== Homo sapiens Zinc finger protein 70 (ZNF70) [Q9UC06] ==

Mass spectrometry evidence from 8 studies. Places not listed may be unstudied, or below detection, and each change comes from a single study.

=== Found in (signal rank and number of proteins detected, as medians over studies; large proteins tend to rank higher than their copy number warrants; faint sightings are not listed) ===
* D283 Med cells | no. 4100 of 9600 (1 study)
* Merkel cell carcinoma xenograft tumor (Homo sapiens with Mus musculus) | no. 5400 of 11000 (1 study)
* blastocyst | no. 4000 of 5800 (1 study)

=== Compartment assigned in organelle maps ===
* nucleus | NCI-H1975 cells

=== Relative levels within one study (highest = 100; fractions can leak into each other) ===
* COG-LL-394h cells 100, 380 cells 92, ALL-PO cells 91, MHH-CALL-3 cells 91, down to CCRF-HSB-2 cells 28

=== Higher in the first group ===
* human HEK cells with inducible His-tagged SPG7 | doxycycline-induced SPG7 E409Q vs uninduced (DMSO) | 1.6× (n=5)
* human HEK293T cells | cysteine-free medium vs complete medium (24 h) | 2.2× (n=4)
* human KOLF2.1J iPSCs differentiated into neurons in culture | day 3 of neuronal differentiation vs undifferentiated iPSCs | 2.3× (n=5)
* human KOLF2.1J iPSCs differentiated into neurons in culture | day 7 of neuronal differentiation vs undifferentiated iPSCs | 6.3× (n=5)
* human KOLF2.1J iPSCs differentiated into neurons in culture | day 10 of neuronal differentiation vs undifferentiated iPSCs | 4.7× (n=5)
* human KOLF2.1J iPSCs differentiated into neurons in culture | day 14 of neuronal differentiation vs undifferentiated iPSCs | 4.3× (n=5)
* human KOLF2.1J iPSCs differentiated into neurons in culture | day 21 of neuronal differentiation vs undifferentiated iPSCs | 3.2× (n=5)

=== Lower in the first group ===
* human HEK293T cells | MG132 vs DMSO in cysteine-free medium | 1.9× (n=4)